Title: Hordeum vulgare A0A287GA42 – Phosphotransferase

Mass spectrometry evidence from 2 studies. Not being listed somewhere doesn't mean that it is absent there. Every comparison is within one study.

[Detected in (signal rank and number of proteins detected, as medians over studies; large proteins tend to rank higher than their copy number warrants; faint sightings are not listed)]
- root  #780 of 1900 (1 study)
- shoot  #1200 of 1800 (1 study)
- root tip  #2100 of 3900 (1 study)